**Equus caballus CKMT2 – creatine kinase, mitochondrial 2 (sarcomeric)**

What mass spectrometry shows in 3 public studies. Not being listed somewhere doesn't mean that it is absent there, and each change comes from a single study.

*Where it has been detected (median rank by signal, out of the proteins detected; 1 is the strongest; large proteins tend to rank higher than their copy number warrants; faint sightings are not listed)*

left ventricle — #9 of 3600 (2 studies, 8 to 10)
right ventricle — #11 of 4600 (1 study)
right atrium — #42 of 3900 (2 studies, 32 to 52)
left atrium — #51 of 3100 (3 studies, 24 to 140)